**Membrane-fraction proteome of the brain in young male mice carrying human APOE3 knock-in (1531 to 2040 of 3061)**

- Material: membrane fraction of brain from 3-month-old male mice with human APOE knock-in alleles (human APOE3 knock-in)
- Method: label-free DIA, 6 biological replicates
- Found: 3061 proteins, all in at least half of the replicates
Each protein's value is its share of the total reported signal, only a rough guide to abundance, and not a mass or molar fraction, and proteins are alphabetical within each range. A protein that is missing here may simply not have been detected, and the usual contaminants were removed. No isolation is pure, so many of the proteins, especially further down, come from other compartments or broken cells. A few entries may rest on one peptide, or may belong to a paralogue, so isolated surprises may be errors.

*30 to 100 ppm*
- Alanine--tRNA ligase, cytoplasmic (Aars1)
- ATP-dependent translocase ABCB1 (Abcb1a)
- Mitochondrial potassium channel ATP-binding subunit (Abcb8)
- Broad substrate specificity ATP-binding cassette transporter ABCG2 (Abcg2)
- Monoacylglycerol lipase ABHD6 (Abhd6)
- Active breakpoint cluster region-related protein (Abr)
- Isobutyryl-CoA dehydrogenase, mitochondrial (Acad8)
- Acetylcholinesterase (Ache)
- Acyl-coenzyme A thioesterase 11 (Acot11)
- Medium-chain acyl-CoA ligase ACSF2, mitochondrial (Acsf2)
- Acylphosphatase-1 (Acyp1)
- Disintegrin and metalloproteinase domain-containing protein 10 (Adam10)
- Disintegrin and metalloproteinase domain-containing protein 11 (Adam11)
- Adenylate cyclase type 1 (Adcy1)
- Adhesion G protein-coupled receptor L3 (Adgrl3)
- Afadin (Afdn)
- Protein argonaute-2 (Ago2)
- 1-acyl-sn-glycerol-3-phosphate acyltransferase delta (Agpat4)
- Agrin (Agrn)
- Adenosylhomocysteinase (Ahcy)
- Adenylate kinase isoenzyme 5 (Ak5)
- A-kinase anchor protein 7 isoform gamma (Akap7)
- Aldo-keto reductase family 1 member A1 (Akr1a1)
- Aldo-keto reductase family 1 member B1 (Akr1b1)
- Aflatoxin B1 aldehyde reductase member 2 (Akr7a2)
- Delta-1-pyrroline-5-carboxylate synthase (Aldh18a1)
- Aldehyde dehydrogenase X, mitochondrial (Aldh1b1)
- Aldehyde dehydrogenase family 3 member B1 (Aldh3b1)
- Delta-1-pyrroline-5-carboxylate dehydrogenase, mitochondrial (Aldh4a1)
- Anillin (Anln)
- AP-1 complex subunit mu-1 (Ap1m1)
- AP-3 complex subunit delta-1 (Ap3d1)
- AP-3 complex subunit mu-2 (Ap3m2)
- Apoptosis inhibitor 5 (Api5)
- Apolipoprotein E (Apoe)
- Amyloid-beta precursor protein (App)
- ADP-ribosylation factor 4 (Arf4)
- ADP-ribosylation factor 5 (Arf5)
- Brefeldin A-inhibited guanine nucleotide-exchange protein 3 (Arfgef3)
- Rho GTPase-activating protein 21 (Arhgap21)
- Rho GTPase-activating protein 26 (Arhgap26)
- Rho GTPase-activating protein 32 (Arhgap32)
- Rho guanine nucleotide exchange factor 33 (Arhgef33)
- Rho guanine nucleotide exchange factor 7 (Arhgef7)
- Rho guanine nucleotide exchange factor 9 (Arhgef9)
- ADP-ribosylation factor-like protein 8B (Arl8b)
- Armadillo repeat-containing protein 1 (Armc1)
- Acid ceramidase (Asah1)
- Astrotactin-1 (Astn1)
- Atlastin-2 (Atl2)
- Sarcoplasmic/endoplasmic reticulum calcium ATPase 3 (Atp2a3)
- ATPase inhibitor, mitochondrial (Atp5if1)
- Large proline-rich protein BAG6 (Bag6)
- Barrier-to-autointegration factor (Banf1)
- BCAS3 microtubule associated cell migration factor (Bcas3)
- Branched-chain-amino-acid aminotransferase, cytosolic (Bcat1)
- Bleomycin hydrolase (Blmh)
- Serine/threonine-protein kinase BRSK2 (Brsk2)
- BTB/POZ domain-containing protein 8 (Btbd8)
- Mitotic checkpoint protein BUB3 (Bub3)
- Complement C1q subcomponent subunit C (C1qc)
- Carbonic anhydrase-related protein (Ca8)
- Voltage-dependent P/Q-type calcium channel subunit alpha-1A (Cacna1a)
- Voltage-dependent L-type calcium channel subunit beta-3 (Cacnb3)
- Calcium/calmodulin-dependent protein kinase kinase 2 (Camkk2)
- Calpain-5 (Capn5)
- Calpain small subunit 1 (Capns1)
- Caprin-1 (Caprin1)
- F-actin-capping protein subunit alpha-1 (Capza1)
- Catalase (Cat)
- Caveolae-associated protein 1 (Cavin1)
- Chromobox protein homolog 3 (Cbx3)
- Coiled-coil domain-containing protein 136 (Ccdc136)
- Centriole, cilia and spindle-associated protein (Ccsap)
- CD9 antigen (Cd9)
- CD99 antigen-like protein 2 (Cd99l2)
- Hsp90 co-chaperone Cdc37 (Cdc37)
- Serine/threonine-protein kinase MRCK alpha (Cdc42bpa)
- Serine/threonine-protein kinase MRCK beta (Cdc42bpb)
- Cdc42 effector protein 4 (Cdc42ep4)
- Cadherin-10 (Cdh10)
- Cyclin-dependent kinase 18 (Cdk18)
- Protein CDV3 (Cdv3)
- Centrosomal protein of 170 kDa protein B (Cep170b)
- Cofilin-2 (Cfl2)
- Neural cell adhesion molecule L1-like protein (Chl1)
- Charged multivesicular body protein 6 (Chmp6)
- Cold-inducible RNA-binding protein (Cirbp)
- Cytoskeleton-associated protein 4 (Ckap4)
- ATP-dependent Clp protease proteolytic subunit, mitochondrial (Clpp)
- Cytosolic non-specific dipeptidase (Cndp2)
- COP9 signalosome complex subunit 2 (Cops2)
- COP9 signalosome complex subunit 3 (Cops3)
- COP9 signalosome complex subunit 8 (Cops8)
- Coronin-2A (Coro2a)
- Coactosin-like protein (Cotl1)
- Carboxypeptidase E (Cpe)
- Copine-1 (Cpne1)
- Adapter molecule crk (Crk)
- Casein kinase II subunit alpha' (Csnk2a2)
- Cystatin-C (Cst3)
- Protein CutA (Cuta)
- Disheveled-associated activator of morphogenesis 2 (Daam2)
- Dolichyl-diphosphooligosaccharide--protein glycosyltransferase subunit DAD1 (Dad1)
- Diacylglycerol lipase-alpha (Dagla)
- Aspartate--tRNA ligase, cytoplasmic (Dars1)
- Drebrin-like protein (Dbnl)
- Lipoamide acyltransferase component of branched-chain alpha-keto acid dehydrogenase complex, mitochondrial (Dbt)
- DDB1- and CUL4-associated factor 7 (Dcaf7)
- Dynactin subunit 4 (Dctn4)
- Protein DEK (Dek)
- Diacylglycerol kinase epsilon (Dgke)
- Diacylglycerol kinase zeta (Dgkz)
- Dehydrogenase/reductase SDR family member 4 (Dhrs4)
- Dehydrogenase/reductase SDR family member 7 (Dhrs7)
- Dehydrogenase/reductase SDR family member 7B (Dhrs7b)
- ATP-dependent RNA helicase DHX15 (Dhx15)
- Disco-interacting protein 2 homolog B (Dip2b)
- Disks large-associated protein 2 (Dlgap2)
- ATP synthase subunit s, mitochondrial (Dmac2l)
- Dystrophin (Dmd)
- DnaJ homolog subfamily B member 11 (Dnajb11)
- DnaJ homolog subfamily B member 4 (Dnajb4)
- DnaJ homolog subfamily B member 6 (Dnajb6)
- Aspartyl aminopeptidase (Dnpep)
- Dedicator of cytokinesis protein 4 (Dock4)
- Dedicator of cytokinesis protein 9 (Dock9)
- Dual specificity protein phosphatase 15 (Dusp15)
- Dual specificity protein phosphatase 3 (Dusp3)
- EH domain-containing protein 1 (Ehd1)
- EH domain-containing protein 4 (Ehd4)
- Eukaryotic translation initiation factor 2 subunit 1 (Eif2s1)
- Eukaryotic translation initiation factor 2 subunit 3, X-linked (Eif2s3x)
- Eukaryotic translation initiation factor 3 subunit A (Eif3a)
- Eukaryotic translation initiation factor 3 subunit B (Eif3b)
- Eukaryotic translation initiation factor 3 subunit C (Eif3c)
- Eukaryotic translation initiation factor 3 subunit J-A (Eif3j1)
- Eukaryotic translation initiation factor 4 gamma 1 (Eif4g1)
- Eukaryotic translation initiation factor 4H (Eif4h)
- Eukaryotic translation initiation factor 5A-1 (Eif5a)
- EARP and GARP complex-interacting protein 1 (Eipr1)
- Protein phosphatase 1 regulatory subunit 29 (Elfn2)
- Engulfment and cell motility protein 2 (Elmo2)
- Elastin (Eln)
- Elongin-C (Eloc)
- Embigin (Emb)
- ER membrane protein complex subunit 1 (Emc1)
- ER membrane protein complex subunit 2 (Emc2)
- ER membrane protein complex subunit 3 (Emc3)
- Endoplasmic reticulum membrane protein complex subunit 7 (Emc7)
- Emerin (Emd)
- Echinoderm microtubule-associated protein-like 2 (Eml2)
- Ectonucleoside triphosphate diphosphohydrolase 2 (Entpd2)
- Ephrin type-A receptor 4 (Epha4)
- Ephrin type-B receptor 2 (Ephb2)
- Epidermal growth factor receptor substrate 15 (Eps15)
- ELKS/Rab6-interacting/CAST family member 1 (Erc1)
- General transcription and DNA repair factor IIH helicase/translocase subunit XPB (Ercc3)
- Endoplasmic reticulum metallopeptidase 1 (Ermp1)
- Endoplasmic reticulum resident protein 44 (Erp44)
- S-formylglutathione hydrolase (Esd)
- Extended synaptotagmin-1 (Esyt1)
- Exocyst complex component 2 (Exoc2)
- Exocyst complex component 3 (Exoc3)
- Exocyst complex component 4 (Exoc4)
- Exocyst complex component 5 (Exoc5)
- Exocyst complex component 6B (Exoc6b)
- Exocyst complex component 7 (Exoc7)
- Ezrin (Ezr)
- Fatty-acid amide hydrolase 1 (Faah)
- Fatty acid-binding protein 5 (Fabp5)
- Protein FAM136A (Fam136a)
- Protein FAM171A2 (Fam171a2)
- Protein FAM98B (Fam98b)
- Phenylalanine--tRNA ligase alpha subunit (Farsa)
- Fibulin-5 (Fbln5)
- F-box/LRR-repeat protein 16 (Fbxl16)
- Four and a half LIM domains protein 1 (Fhl1)
- Peptidyl-prolyl cis-trans isomerase FKBP1B (Fkbp1b)
- Peptidyl-prolyl cis-trans isomerase FKBP3 (Fkbp3)
- Formin-like protein 1 (Fmnl1)
- Formin-like protein 2 (Fmnl2)
- FUN14 domain-containing protein 1 (Fundc1)
- Ras GTPase-activating protein-binding protein 2 (G3bp2)
- Gamma-aminobutyric acid receptor-associated protein-like 2 (Gabarapl2)
- Gamma-aminobutyric acid receptor subunit alpha-3 (Gabra3)
- Gamma-aminobutyric acid receptor subunit beta-1 (Gabrb1)
- Glutamate decarboxylase 2 (Gad2)
- Cyclin-G-associated kinase (Gak)
- Glutamine amidotransferase-like class 1 domain-containing protein 1 (Gatd1)
- Glycerophosphodiester phosphodiesterase 1 (Gde1)
- Lysophospholipase D GDPD1 (Gdpd1)
- Elongation factor G, mitochondrial (Gfm1)
- Golgi apparatus protein 1 (Glg1)
- Glutaredoxin-3 (Glrx3)
- Glycolipid transfer protein (Gltp)
- Glia maturation factor beta (Gmfb)
- Guanine nucleotide-binding protein G(I)/G(S)/G(T) subunit beta-2 (Gnb2)
- Golgin subfamily A member 7 (Golga7)
- COP9 signalosome complex subunit 1 (Gps1)
- Glutathione peroxidase 1 (Gpx1)
- Glutamate receptor 4 (Gria4)
- GrpE protein homolog 1, mitochondrial (Grpel1)
- Glutathione reductase, mitochondrial (Gsr)
- Glutathione S-transferase A4 (Gsta4)
- General transcription factor II-I (Gtf2i)
- Potassium/sodium hyperpolarization-activated cyclic nucleotide-gated channel 1 (Hcn1)
- Histone deacetylase 11 (Hdac11)
- Haloacid dehalogenase-like hydrolase domain-containing protein 2 (Hdhd2)
- Vigilin (Hdlbp)
- Beta-hexosaminidase subunit beta (Hexb)
- Adenosine 5'-monophosphoramidase HINT3 (Hint3)
- Huntingtin-interacting protein 1-related protein (Hip1r)
- Hexokinase-3 (Hk3)
- Hydroxymethylglutaryl-CoA lyase, mitochondrial (Hmgcl)
- Hypoxanthine-guanine phosphoribosyltransferase (Hprt1)
- 11-beta-hydroxysteroid dehydrogenase 1 (Hsd11b1)
- (3R)-3-hydroxyacyl-CoA dehydrogenase (Hsd17b8)
- Protein-S-isoprenylcysteine O-methyltransferase (Icmt)
- 2-hydroxyacyl-CoA lyase 2 (Ilvbl)
- Protein IMPACT (Impact)
- Inositol polyphosphate-4-phosphatase type I A (Inpp4a)
- Importin-5 (Ipo5)
- Iron-sulfur cluster assembly 2 homolog, mitochondrial (Isca2)
- T-cell immunomodulatory protein (Itfg1)
- Integrin alpha-V (Itgav)
- Integrin beta-8 (Itgb8)
- Kelch repeat and BTB domain-containing protein 11 (Kbtbd11)
- Potassium voltage-gated channel subfamily A member 6 (Kcna6)
- Voltage-gated potassium channel subunit beta-1 (Kcnab1)
- Potassium voltage-gated channel subfamily B member 1 (Kcnb1)
- Voltage-gated potassium channel KCNC1 (Kcnc1)
- A-type voltage-gated potassium channel KCND3 (Kcnd3)
- 3-ketodihydrosphingosine reductase (Kdsr)
- KH domain-containing, RNA-binding, signal transduction-associated protein 3 (Khdrbs3)
- UPF0606 protein KIAA1549 (Kiaa1549)
- Kinesin-like protein KIF1A (Kif1a)
- Kinesin light chain 1 (Klc1)
- Kinesin light chain 2 (Klc2)
- L-2-hydroxyglutarate dehydrogenase, mitochondrial (L2hgdh)
- Ragulator complex protein LAMTOR5 (Lamtor5)
- LETM1 domain-containing protein 1 (Letmd1)
- Vesicular integral-membrane protein VIP36 (Lman2)
- Lysophospholipid acyltransferase LPCAT4 (Lpcat4)
- Volume-regulated anion channel subunit LRRC8A (Lrrc8a)
- Lymphocyte antigen 6H (Ly6h)
- LYR motif-containing protein 4 (Lyrm4)
- Cation-dependent mannose-6-phosphate receptor (M6pr)
- ADP-ribose glycohydrolase MACROD1 (Macrod1)
- Membrane-associated guanylate kinase, WW and PDZ domain-containing protein 1 (Magi1)
- m-AAA protease-interacting protein 1, mitochondrial (Maip1)
- MAP6 domain-containing protein 1 (Map6d1)
- MAP7 domain-containing protein 2 (Map7d2)
- Microtubule-associated protein RP/EB family member 1 (Mapre1)
- MARCKS-related protein (Marcksl1)
- Acyl-coenzyme A thioesterase MBLAC2 (Mblac2)
- Methylcrotonoyl-CoA carboxylase subunit alpha, mitochondrial (Mccc1)
- Methylcrotonoyl-CoA carboxylase beta chain, mitochondrial (Mccc2)
- Mapk-regulated corepressor-interacting protein 1 (Mcrip1)
- Calcium uptake protein 1, mitochondrial (Micu1)
- Calcium uptake protein 3, mitochondrial (Micu3)
- Macrophage migration inhibitory factor (Mif)
- Methylmalonyl-CoA mutase, mitochondrial (Mmut)
- Mannosyl-oligosaccharide glucosidase (Mogs)
- MAGUK p55 subfamily member 3 (Mpp3)
- 3-mercaptopyruvate sulfurtransferase (Mpst)
- Small ribosomal subunit protein mS23 (Mrps23)
- Ribosome-recycling factor, mitochondrial (Mrrf)
- Moesin (Msn)
- Mitochondrial fission regulator 1-like (Mtfr1l)
- Phosphatidylinositol-3-phosphate phosphatase MTMR1 (Mtmr1)
- Serine/threonine-protein kinase mTOR (Mtor)
- Protein MTSS 2 (Mtss2)
- Unconventional myosin-VI (Myo6)
- BOS complex subunit NCLN (Ncln)
- Nuclear receptor coactivator 5 (Ncoa5)
- Nuclear distribution protein nudE-like 1 (Ndel1)
- Protein NDRG4 (Ndrg4)
- Acyl carrier protein, mitochondrial (Ndufab1)
- NADH dehydrogenase [ubiquinone] 1 alpha subcomplex assembly factor 3 (Ndufaf3)
- N-terminal EF-hand calcium-binding protein 2 (Necab2)
- Nectin-1 (Nectin1)
- E3 ubiquitin-protein ligase NEDD4-like (Nedd4l)
- Neogenin (Neo1)
- Neurofibromin (Nf1)
- Cysteine desulfurase (Nfs1)
- NFU1 iron-sulfur cluster scaffold homolog, mitochondrial (Nfu1)
- Nidogen-1 (Nid1)
- Nidogen-2 (Nid2)
- Nucleoside diphosphate kinase B (Nme2)
- Nucleoside diphosphate kinase 3 (Nme3)
- Nucleolar protein 58 (Nop58)
- Neuritin (Nrn1)
- Neurexin-2 (Nrxn2)
- NSFL1 cofactor p47 (Nsfl1c)
- BDNF/NT-3 growth factors receptor (Ntrk2)
- NT-3 growth factor receptor (Ntrk3)
- Nuclear migration protein nudC (Nudc)
- Nuclear pore complex protein Nup160 (Nup160)
- Nuclear pore complex protein Nup93 (Nup93)
- Olfactory marker protein (Omp)
- Oxysterol-binding protein 1 (Osbp)
- Protein kinase C and casein kinase substrate in neurons protein 2 (Pacsin2)
- PALM2-AKAP2 fusion protein (Pakap)
- Poly(rC)-binding protein 3 (Pcbp3)
- Protocadherin gamma-A4 (Pcdhga4)
- Programmed cell death protein 10 (Pdcd10)
- Programmed cell death 6-interacting protein (Pdcd6ip)
- Dual specificity calcium/calmodulin-dependent 3',5'-cyclic nucleotide phosphodiesterase 1B (Pde1b)
- Protein disulfide-isomerase A4 (Pdia4)
- [Pyruvate dehydrogenase (acetyl-transferring)] kinase isozyme 2, mitochondrial (Pdk2)
- 3-phosphoinositide-dependent protein kinase 1 (Pdpk1)
- Astrocytic phosphoprotein PEA-15 (Pea15)
- Peflin (Pef1)
- Serine/threonine-protein phosphatase PGAM5, mitochondrial (Pgam5)
- CDP-diacylglycerol--glycerol-3-phosphate 3-phosphatidyltransferase, mitochondrial (Pgs1)
- Phosphatidylinositol-binding clathrin assembly protein (Picalm)
- Peptidyl-prolyl cis-trans isomerase NIMA-interacting 1 (Pin1)
- Phosphatidylinositol 5-phosphate 4-kinase type-2 alpha (Pip4k2a)
- Phosphatidylinositol 5-phosphate 4-kinase type-2 beta (Pip4k2b)
- Cytoplasmic phosphatidylinositol transfer protein 1 (Pitpnc1)
- Membrane-associated phosphatidylinositol transfer protein 2 (Pitpnm2)
- 1-phosphatidylinositol 4,5-bisphosphate phosphodiesterase eta-2 (Plch2)
- Plastin-3 (Pls3)
- Plexin-A1 (Plxna1)
- Plexin-B1 (Plxnb1)
- Mitochondrial-processing peptidase subunit alpha (Pmpca)
- Protein O-linked-mannose beta-1,4-N-acetylglucosaminyltransferase 2 (Pomgnt2)
- Liprin-alpha-2 (Ppfia2)
- Protein phosphatase 1 regulatory subunit 12A (Ppp1r12a)
- Palmitoyl-protein thioesterase 1 (Ppt1)
- Phosphatidylinositol 3,4,5-trisphosphate-dependent Rac exchanger 1 protein (Prex1)
- Prickle-like protein 2 (Prickle2)
- Protein kinase C alpha type (Prkca)
- Major prion protein (Prnp)
- Pre-mRNA-processing-splicing factor 8 (Prpf8)
- Proteasome subunit alpha type-2 (Psma2)
- Proteasome subunit alpha type-5 (Psma5)
- Proteasome subunit alpha type-6 (Psma6)
- Proteasome subunit beta type-3 (Psmb3)
- Proteasome subunit beta type-4 (Psmb4)
- 26S proteasome regulatory subunit 7 (Psmc2)
- 26S proteasome regulatory subunit 6A (Psmc3)
- 26S proteasome regulatory subunit 8 (Psmc5)
- 26S proteasome non-ATPase regulatory subunit 1 (Psmd1)
- 26S proteasome non-ATPase regulatory subunit 12 (Psmd12)
- 26S proteasome non-ATPase regulatory subunit 3 (Psmd3)
- Polypyrimidine tract-binding protein 1 (Ptbp1)
- Prostaglandin-H2 D-isomerase (Ptgds)
- Prostaglandin reductase-3 (Ptgr3)
- Protein-tyrosine kinase 2-beta (Ptk2b)
- Phosphatidylglycerophosphatase and protein-tyrosine phosphatase 1 (Ptpmt1)
- Receptor-type tyrosine-protein phosphatase N2 (Ptprn2)
- Peptidyl-tRNA hydrolase 2, mitochondrial (Ptrh2)
- Poly(U)-binding-splicing factor PUF60 (Puf60)
- Rab11 family-interacting protein 5 (Rab11fip5)
- Ras-related protein Rab-12 (Rab12)
- Ras-related protein Rab-21 (Rab21)
- Ras-related protein Rab-23 (Rab23)
- Rab3 GTPase-activating protein catalytic subunit (Rab3gap1)
- Ras-related protein Rab-4A (Rab4a)
- Ras-related protein Rab-4B (Rab4b)
- Ras-related protein Rab-5B (Rab5b)
- Ras-related protein Rab-8A (Rab8a)
- Ras-related protein Ral-B (Ralb)
- RNA-binding protein Raly (Raly)
- Rap guanine nucleotide exchange factor 2 (Rapgef2)
- RNA-binding protein 8A (Rbm8a)
- Reticulocalbin-2 (Rcn2)
- Retinol dehydrogenase 11 (Rdh11)
- Receptor expression-enhancing protein 1 (Reep1)
- RAB11-binding protein RELCH (Relch)
- Regulator of G-protein signaling 17 (Rgs17)
- Regulator of G-protein signaling 20 (Rgs20)
- Regulator of G-protein signaling 6 (Rgs6)
- Regulator of G-protein signaling 8 (Rgs8)
- GTP-binding protein Rheb (Rheb)
- Rho-related GTP-binding protein RhoB (Rhob)
- RIMS-binding protein 2 (Rimbp2)
- Required for meiotic nuclear division protein 1 homolog (Rmnd1)
- E3 ubiquitin-protein ligase RNF14 (Rnf14)
- RNA-binding protein with serine-rich domain 1 (Rnps1)
- Rho-associated protein kinase 2 (Rock2)
- Large ribosomal subunit protein eL21 (Rpl21)
- Large ribosomal subunit protein uL29 (Rpl35)
- Large ribosomal subunit protein eL33 (Rpl35a)
- Large ribosomal subunit protein uL18 (Rpl5)
- Small ribosomal subunit protein eS12 (Rps12)
- Ribosome-binding protein 1 (Rrbp1)
- RuvB-like 1 (Ruvbl1)
- Protein S100-A1 (S100a1)
- Myotubularin-related protein 5 (Sbf1)
- Protein SCAI (Scai)
- SCY1-like protein 2 (Scyl2)
- Syntenin-1 (Sdcbp)
- Succinate dehydrogenase cytochrome b560 subunit, mitochondrial (Sdhc)
- Protein transport protein Sec61 subunit alpha isoform 1 (Sec61a1)
- Thioredoxin reductase-like selenoprotein T (Selenot)
- SERPINE1 mRNA-binding protein 1 (Serbp1)
- Protein SET (Set)
- Splicing factor 1 (Sf1)
- Splicing factor 3A subunit 1 (Sf3a1)
- SH3 domain-binding glutamic acid-rich-like protein 3 (Sh3bgrl3)
- Endophilin-A2 (Sh3gl1)
- Serine/threonine-protein kinase SIK3 (Sik3)
- Solute carrier family 23 member 2 (Slc23a2)
- Sodium/potassium/calcium exchanger 4 (Slc24a4)
- Mitochondrial dicarboxylate carrier (Slc25a10)
- Mitochondrial adenyl nucleotide antiporter SLC25A25 (Slc25a25)
- Solute carrier family 25 member 33 (Slc25a33)
- Mitochondrial coenzyme A transporter SLC25A42 (Slc25a42)
- Long-chain fatty acid transport protein 1 (Slc27a1)
- Proton-coupled zinc antiporter SLC30A9, mitochondrial (Slc30a9)
- Zinc transporter ZIP12 (Slc39a12)
- Electroneutral sodium bicarbonate exchanger 1 (Slc4a8)
- Sodium- and chloride-dependent glycine transporter 2 (Slc6a5)
- Sodium-dependent proline transporter (Slc6a7)
- Cystine/glutamate transporter (Slc7a11)
- Solute carrier family 7 member 14 (Slc7a14)
- Stromal membrane-associated protein 1 (Smap1)
- Stromal membrane-associated protein 2 (Smap2)
- Synaptosomal-associated protein 23 (Snap23)
- Syntaphilin (Snph)
- Small nuclear ribonucleoprotein F (Snrpf)
- Small nuclear ribonucleoprotein-associated protein N (Snrpn)
- Sorting nexin-2 (Snx2)
- Sorting nexin-27 (Snx27)
- Sorting nexin-3 (Snx3)
- Sortilin (Sort1)
- SPARC-like protein 1 (Sparcl1)
- Signal peptidase complex subunit 2 (Spcs2)
- Sepiapterin reductase (Spr)
- SLIT-ROBO Rho GTPase-activating protein 2 (Srgap2)
- Serine racemase (Srr)
- Serine/arginine repetitive matrix protein 2 (Srrm2)
- Translocon-associated protein subunit delta (Ssr4)
- Signal transducing adapter molecule 1 (Stam)
- Serine/threonine-protein kinase 26 (Stk26)
- Serine-threonine kinase receptor-associated protein (Strap)
- Striatin-4 (Strn4)
- Dolichyl-diphosphooligosaccharide--protein glycosyltransferase subunit STT3B (Stt3b)
- Syntaxin-6 (Stx6)
- Syntaxin-binding protein 6 (Stxbp6)
- Succinate--CoA ligase [GDP-forming] subunit beta, mitochondrial (Suclg2)
- Protein SGT1 homolog (Sugt1)
- Small ubiquitin-related modifier 2 (Sumo2)
- Small VCP/p97-interacting protein (Svip)
- Transaldolase (Taldo1)
- Tectonin beta-propeller repeat-containing protein 1 (Tecpr1)
- Serotransferrin (Tf)
- Transcription factor A, mitochondrial (Tfam)
- Threonine synthase-like 1 (Thnsl1)
- Thyroid hormone receptor-associated protein 3 (Thrap3)
- Putative mitochondrial import inner membrane translocase subunit Tim8 A-B (Timm8a2)
- Tubulointerstitial nephritis antigen-like (Tinagl1)
- Tight junction protein 1 (Tjp1)
- Transmembrane protein 160 (Tmem160)
- Transmembrane protein 163 (Tmem163)
- Transmembrane protein 205 (Tmem205)
- Tropomodulin-1 (Tmod1)
- Tropomodulin-3 (Tmod3)
- Thioredoxin-related transmembrane protein 1 (Tmx1)
- Protein disulfide-isomerase TMX3 (Tmx3)
- Transportin-2 (Tnpo2)
- Tensin-1 (Tns1)
- Trophoblast glycoprotein (Tpbg)
- Tumor protein D52 (Tpd52)
- Tropomyosin alpha-4 chain (Tpm4)
- Tripeptidyl-peptidase 1 (Tpp1)
- Tripeptidyl-peptidase 2 (Tpp2)
- TNF receptor-associated factor 3 (Traf3)
- Trafficking protein particle complex subunit 2 (Trappc2)
- E3 ubiquitin-protein ligase TRIM9 (Trim9)
- Tumor protein p53-inducible protein 11 (Trp53i11)
- Elongation factor Ts, mitochondrial (Tsfm)
- Tumor susceptibility gene 101 protein (Tsg101)
- Tetraspanin-9 (Tspan9)
- Protein tweety homolog 3 (Ttyh3)
- Twinfilin-2 (Twf2)
- Thioredoxin domain-containing protein 5 (Txndc5)
- Thioredoxin-like protein 1 (Txnl1)
- Thioredoxin reductase 2, mitochondrial (Txnrd2)
- Ubiquitin-conjugating enzyme E2 K (Ube2k)
- Ubiquitin-conjugating enzyme E2 L3 (Ube2l3)
- Ubiquitin-like protein 4A (Ubl4a)
- E3 ubiquitin-protein ligase UBR4 (Ubr4)
- UTP--glucose-1-phosphate uridylyltransferase (Ugp2)
- Regulator of nonsense transcripts 1 (Upf1)
- Ubiquinol-cytochrome c reductase complex assembly factor 2 (Uqcc2)
- Ubiquitin carboxyl-terminal hydrolase 7 (Usp7)
- Vascular cell adhesion protein 1 (Vcam1)
- Vinculin (Vcl)
- Deubiquitinating protein VCPIP1 (Vcpip1)
- Neurosecretory protein VGF (Vgf)
- Vitamin K epoxide reductase complex subunit 1-like protein 1 (Vkorc1l1)
- Intermembrane lipid transfer protein VPS13C (Vps13c)
- Vacuolar protein sorting-associated protein 16 homolog (Vps16)
- Vacuolar protein sorting-associated protein 26A (Vps26a)
- Vacuolar protein sorting-associated protein 51 homolog (Vps51)
- Vacuolar protein sorting-associated protein 52 homolog (Vps52)
- Vesicle transport through interaction with t-SNAREs homolog 1B (Vti1b)
- von Willebrand factor A domain-containing protein 1 (Vwa1)
- von Willebrand factor A domain-containing protein 8 (Vwa8)
- WD repeat-containing protein 48 (Wdr48)
- WAS/WASL-interacting protein family member 3 (Wipf3)
- Serine/threonine-protein kinase WNK2 (Wnk2)
- XK-related protein 4 (Xkr4)
- Exportin-1 (Xpo1)
- Palmitoyltransferase ZDHHC5 (Zdhhc5)
- Zinc finger RNA-binding protein (Zfr)